== PF3D7_0521500 Ribosomal large subunit pseudouridylate synthase, putative in Plasmodium falciparum [Q8I3P7] ==

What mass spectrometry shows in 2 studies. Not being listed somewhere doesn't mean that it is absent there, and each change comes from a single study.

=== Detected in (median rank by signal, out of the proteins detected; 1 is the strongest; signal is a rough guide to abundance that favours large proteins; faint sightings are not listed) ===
* asexual blood stage (Plasmodium falciparum with Homo sapiens) [no. 4100 of 5900 (1 study)]

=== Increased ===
* Plasmodium falciparum gametocytes in cultured human red blood cells | GD1 knockout vs wild type, day 3 | 1.8-fold (n=5)

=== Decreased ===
* Plasmodium falciparum IGP2 gametocytes in cultured human red blood cells | DPL deletion vs wild type, day 12 | 1.6-fold (n=4)